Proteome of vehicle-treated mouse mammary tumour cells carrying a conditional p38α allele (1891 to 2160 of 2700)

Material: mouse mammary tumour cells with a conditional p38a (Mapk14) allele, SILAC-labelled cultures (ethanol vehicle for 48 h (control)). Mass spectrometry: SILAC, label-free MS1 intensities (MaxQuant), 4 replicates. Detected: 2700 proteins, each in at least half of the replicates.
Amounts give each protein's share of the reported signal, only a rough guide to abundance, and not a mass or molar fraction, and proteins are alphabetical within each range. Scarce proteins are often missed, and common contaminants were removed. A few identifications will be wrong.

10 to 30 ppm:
Gene name,Name
Abitram,Protein Abitram
Acadl,"Long-chain specific acyl-CoA dehydrogenase, mitochondrial"
Adamts1,A disintegrin and metalloproteinase with thrombospondin motifs 1
Ado,2-aminoethanethiol dioxygenase
Aktip,AKT-interacting protein
Ampd2,AMP deaminase 2
Ank3,Ankyrin-3
Ankrd28,Serine/threonine-protein phosphatase 6 regulatory ankyrin repeat subunit A
Ap2s1,AP-2 complex subunit sigma
Ap3d1,AP-3 complex subunit delta-1
Armc1,Armadillo repeat-containing protein 1
Atp6v1h,V-type proton ATPase subunit H
Bcl2l1,Bcl-2-like protein 1
Bicd2,Protein bicaudal D homolog 2
Bloc1s2,Biogenesis of lysosome-related organelles complex 1 subunit 2
Blvrb,Flavin reductase (NADPH)
Brat1,Integrator complex assembly factor BRAT1
Brk1,Protein BRICK1
Cdk11b,Cyclin-dependent kinase 11B
Cdkn1b,Cyclin-dependent kinase inhibitor 1B
Cfap36,Cilia- and flagella-associated protein 36
Cgnl1,Cingulin-like protein 1
Cirbp,Cold-inducible RNA-binding protein
Cluh,Clustered mitochondria protein homolog
Cnot3,CCR4-NOT transcription complex subunit 3
Coa7,Cytochrome c oxidase assembly factor 7
Cobll1,Cordon-bleu protein-like 1
Commd6,COMM domain-containing protein 6
Crlf3,Cytokine receptor-like factor 3
Ctnnb1,Catenin beta-1
Ctps2,CTP synthase 2
Ctr9,RNA polymerase-associated protein CTR9 homolog
Cul4b,Cullin-4B
Dctn6,Dynactin subunit 6
Dhx36,ATP-dependent DNA/RNA helicase DHX36
Ehd2,EH domain-containing protein 2
Eif1ad,Probable RNA-binding protein EIF1AD
Eif2b4,Translation initiation factor eIF2B subunit delta
Esf1,ESF1 homolog
Fam76b,Protein FAM76B
Fbln2,Fibulin-2
Fosl2,Fos-related antigen 2
Gclc,Glutamate--cysteine ligase catalytic subunit
Gmpr2,GMP reductase 2
Gpatch4,G patch domain-containing protein 4
Gpatch8,G patch domain-containing protein 8
Grpel1,"GrpE protein homolog 1, mitochondrial"
Gsk3a,Glycogen synthase kinase-3 alpha
Gtf2e2,General transcription factor IIE subunit 2
Hdac6,Protein deacetylase HDAC6
Hdhd2,Haloacid dehalogenase-like hydrolase domain-containing protein 2
Herc4,Probable E3 ubiquitin-protein ligase HERC4
Hexa,Beta-hexosaminidase subunit alpha
Hikeshi,Protein Hikeshi
Igf2r,Cation-independent mannose-6-phosphate receptor
Ilkap,Integrin-linked kinase-associated serine/threonine phosphatase 2C
Ints1,Integrator complex subunit 1
Isoc1,Isochorismatase domain-containing protein 1
Jmjd6,Bifunctional arginine demethylase and lysyl-hydroxylase JMJD6
Kif15,Kinesin-like protein KIF15
Lactb2,Endoribonuclease LACTB2
Llgl2,LLGL scribble cell polarity complex component 2
Lrrfip2,Leucine-rich repeat flightless-interacting protein 2
M6pr,Cation-dependent mannose-6-phosphate receptor
Mapk3,Mitogen-activated protein kinase 3
Mapre2,Microtubule-associated protein RP/EB family member 2
Mdc1,Mediator of DNA damage checkpoint protein 1
Mettl1,tRNA (guanine-N(7)-)-methyltransferase
Mettl16,RNA N(6)-adenosine-methyltransferase METTL16
Mgmt,Methylated-DNA--protein-cysteine methyltransferase
Mindy3,Ubiquitin carboxyl-terminal hydrolase MINDY-3
Mob1a,MOB kinase activator 1A
Mpst,3-mercaptopyruvate sulfurtransferase
Mroh2b,Maestro heat-like repeat-containing protein family member 2B
Mtfr1l,Mitochondrial fission regulator 1-like
Myo18a,Unconventional myosin-XVIIIa
Myo9b,Unconventional myosin-IXb
Naa40,N-alpha-acetyltransferase 40
Napg,Gamma-soluble NSF attachment protein
Nopchap1,NOP protein chaperone 1
Nr3c1,Glucocorticoid receptor
Nub1,NEDD8 ultimate buster 1
Nucb1,Nucleobindin-1
Nup133,Nuclear pore complex protein Nup133
Nup160,Nuclear pore complex protein Nup160
Nxf1,Nuclear RNA export factor 1
Nxn,Nucleoredoxin
Oat,"Ornithine aminotransferase, mitochondrial"
Oga,Protein O-GlcNAcase
Osbp,Oxysterol-binding protein 1
Otud6b,Deubiquitinase OTUD6B
Pcyt2,Ethanolamine-phosphate cytidylyltransferase
Plau,Urokinase-type plasminogen activator
Plekhf1,Pleckstrin homology domain-containing family F member 1
Pnkp,Bifunctional polynucleotide phosphatase/kinase
Polr2a,DNA-directed RNA polymerase II subunit RPB1
Ppm1b,Protein phosphatase 1B
Prkaa1,5'-AMP-activated protein kinase catalytic subunit alpha-1
Prmt3,Protein arginine N-methyltransferase 3
Psme3ip1,PSME3-interacting protein
Q3TQI7,Splicing factor C9orf78 homolog
Rab7a,Ras-related protein Rab-7a
Rbbp5,Retinoblastoma-binding protein 5
Rbm17,Splicing factor 45
Rbm26,RNA-binding protein 26
Rbm34,RNA-binding protein 34
Rheb,GTP-binding protein Rheb
Rhoc,Rho-related GTP-binding protein RhoC
Ric8a,Chaperone Ric-8A
Rock2,Rho-associated protein kinase 2
Rpl7l1,Large ribosomal subunit protein uL30-like 1
Rpp30,Ribonuclease P protein subunit p30
Rps6ka3,Ribosomal protein S6 kinase alpha-3
Rrbp1,Ribosome-binding protein 1
Rrp9,U3 small nucleolar RNA-interacting protein 2
Scaf8,SR-related and CTD-associated factor 8
Sdcbp,Syntenin-1
Setd7,Histone-lysine N-methyltransferase SETD7
Slu7,Pre-mRNA-splicing factor SLU7
Slx9,Ribosome biogenesis protein SLX9 homolog
Smtn,Smoothelin
Sod1,Superoxide dismutase [Cu-Zn]
Specc1l,Cytospin-A
Srek1,Splicing regulatory glutamine/lysine-rich protein 1
Stau1,Double-stranded RNA-binding protein Staufen homolog 1
Steep1,STING ER exit protein
Strn4,Striatin-4
Tlnrd1,Talin rod domain-containing protein 1
Tmsb4x,Thymosin beta-4
Trip10,Cdc42-interacting protein 4
Trmt6,tRNA (adenine(58)-N(1))-methyltransferase non-catalytic subunit TRM6
Trmt61a,tRNA (adenine(58)-N(1))-methyltransferase catalytic subunit TRMT61A
Tubgcp2,Gamma-tubulin complex component 2
Uap1,UDP-N-acetylhexosamine pyrophosphorylase
Ube2b,Ubiquitin-conjugating enzyme E2 B
Ubl7,Ubiquitin-like protein 7
Unc119b,Protein unc-119 homolog B
Vps26c,Vacuolar protein sorting-associated protein 26C
Wdhd1,WD repeat and HMG-box DNA-binding protein 1
Wdr4,tRNA (guanine-N(7)-)-methyltransferase non-catalytic subunit WDR4
Wdr5,WD repeat-containing protein 5
Wdr70,WD repeat-containing protein 70
Wipf2,WAS/WASL-interacting protein family member 2
Zfand6,AN1-type zinc finger protein 6
Znf330,Zinc finger protein 330
Znf428,Zinc finger protein 428
Znf593,Zinc finger protein 593
Znf830,Zinc finger protein 830

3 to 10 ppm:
Gene,Protein name
Aaas,Aladin
Aco1,Cytoplasmic aconitate hydratase
Ap3b1,AP-3 complex subunit beta-1
Asah1,Acid ceramidase
Atp5f1c,"ATP synthase F(1) complex subunit gamma, mitochondrial"
Atp6v1d,V-type proton ATPase subunit D
Babam2,BRISC and BRCA1-A complex member 2
Bud23,18S rRNA (guanine-N(7))-methyltransferase
Camk2g/Camk2b,Calcium/calmodulin-dependent protein kinase type II subunit gamma
Ccdc22,Coiled-coil domain-containing protein 22
Cdk2,Cyclin-dependent kinase 2
Cebpz,CCAAT/enhancer-binding protein zeta
Cetn3,Centrin-3
Chd8,Chromodomain-helicase-DNA-binding protein 8
Cpsf1,Cleavage and polyadenylation specificity factor subunit 1
Csk,Tyrosine-protein kinase CSK
Csnk1a1,Casein kinase I isoform alpha
Csnk1d,Casein kinase I isoform delta
Csrp2,Cysteine and glycine-rich protein 2
Cul5,Cullin-5
Ddx56,Probable ATP-dependent RNA helicase DDX56
Dnaaf10,Dynein axonemal assembly factor 10
Dnajb6,DnaJ homolog subfamily B member 6
Fam114a2,Protein FAM114A2
Gatd1,Glutamine amidotransferase-like class 1 domain-containing protein 1
Gcc2,GRIP and coiled-coil domain-containing protein 2
Gemin5,Gem-associated protein 5
Glud1,"Glutamate dehydrogenase 1, mitochondrial"
Gnpda2,Glucosamine-6-phosphate deaminase 2
Golga3,Golgin subfamily A member 3
Gusb,Beta-glucuronidase
Hirip3,HIRA-interacting protein 3
Hmga1,High mobility group protein HMG-I/HMG-Y
Hook2,Protein Hook homolog 2
Htatsf1,17S U2 SnRNP complex component HTATSF1
Isg20,Interferon-stimulated gene 20 kDa protein
Itsn2,Intersectin-2
Jund,Transcription factor JunD
Lamtor2,Ragulator complex protein LAMTOR2
Lamtor3,Ragulator complex protein LAMTOR3
Lancl2,LanC-like protein 2
Lima1,LIM domain and actin-binding protein 1
Lrba,Lipopolysaccharide-responsive and beige-like anchor protein
Lsg1,Large subunit GTPase 1 homolog
Lztfl1,Leucine zipper transcription factor-like protein 1
Map4k5,Mitogen-activated protein kinase kinase kinase kinase 5
Map7d1,MAP7 domain-containing protein 1
Mcrip1,Mapk-regulated corepressor-interacting protein 1
Mdp1,Magnesium-dependent phosphatase 1
Meaf6,Chromatin modification-related protein MEAF6
Mms19,MMS19 nucleotide excision repair protein homolog
Myo5a,Unconventional myosin-Va
Nat10,RNA cytidine acetyltransferase
Nck1,SH2/SH3 adapter protein Nck1
Nde1,Nuclear distribution protein nudE homolog 1
Nelfe,Negative elongation factor E
Nhlrc2,NHL repeat-containing protein 2
Nmd3,60S ribosomal export protein NMD3
Nol6,Nucleolar protein 6
Nol9,Polynucleotide 5'-hydroxyl-kinase NOL9
Npepl1,Probable aminopeptidase NPEPL1
Nsrp1,Nuclear speckle splicing regulatory protein 1
Ogfr,Opioid growth factor receptor
Otud7b,OTU domain-containing protein 7B
Papola,Poly(A) polymerase alpha
Parn,Poly(A)-specific ribonuclease PARN
Pdxk,Pyridoxal kinase
Pdzd11,PDZ domain-containing protein 11
Pfkp,"ATP-dependent 6-phosphofructokinase, platelet type"
Pgpep1,Pyroglutamyl-peptidase 1
Phactr4,Phosphatase and actin regulator 4
Phlda3,Pleckstrin homology-like domain family A member 3
Ppan,Suppressor of SWI4 1 homolog
Ppp1r9b,Neurabin-2
Ppt1,Palmitoyl-protein thioesterase 1
Prim2,DNA primase large subunit
Prkra,Interferon-inducible double-stranded RNA-dependent protein kinase activator A
Prrc2b,Protein PRRC2B
Psmg3,Proteasome assembly chaperone 3
Ptgr2,Prostaglandin reductase 2
Ptpn12,Tyrosine-protein phosphatase non-receptor type 12
Ptprs,Receptor-type tyrosine-protein phosphatase S
Q6PIU9,Uncharacterized protein FLJ45252 homolog
Qtrt1,Queuine tRNA-ribosyltransferase catalytic subunit 1
Rad23a,UV excision repair protein RAD23 homolog A
Rigi,Antiviral innate immune response receptor RIG-I
Rnf20,E3 ubiquitin-protein ligase BRE1A
Rraga,Ras-related GTP-binding protein A
Rsrc2,Arginine/serine-rich coiled-coil protein 2
Runx1,Runt-related transcription factor 1
Sdha,"Succinate dehydrogenase [ubiquinone] flavoprotein subunit, mitochondrial"
Serpinh1,Serpin H1
Smc4,Structural maintenance of chromosomes protein 4
Snap47,Synaptosomal-associated protein 47
Snapin,SNARE-associated protein Snapin
Sod2,"Superoxide dismutase [Mn], mitochondrial"
Specc1,Cytospin-B
Stox1,Storkhead-box protein 1
Suz12,Polycomb protein Suz12
Tfrc,Transferrin receptor protein 1
Thoc2,THO complex subunit 2
Thoc6,THO complex subunit 6 homolog
Thoc7,THO complex subunit 7 homolog
Timm10b,Mitochondrial import inner membrane translocase subunit Tim10 B
Trappc3,Trafficking protein particle complex subunit 3
Uaca,Uveal autoantigen with coiled-coil domains and ankyrin repeats
Ubr7,Putative E3 ubiquitin-protein ligase UBR7
Upp1,Uridine phosphorylase 1
Uros,Uroporphyrinogen-III synthase
Utp4,U3 small nucleolar RNA-associated protein 4 homolog
Vamp3/Vamp2,Vesicle-associated membrane protein 3
Vdac2,Non-selective voltage-gated ion channel VDAC2
Vps37a,Vacuolar protein sorting-associated protein 37A
Vps51,Vacuolar protein sorting-associated protein 51 homolog
Washc2,WASH complex subunit 2
Washc3,WASH complex subunit 3
Wwc2,Protein WWC2
Ylpm1,YLP motif-containing protein 1
Zc3hav1,Zinc finger CCCH-type antiviral protein 1
Zc3hc1,Zinc finger C3HC-type protein 1
Zmym4,Zinc finger MYM-type protein 4
Znhit6,Box C/D snoRNA protein 1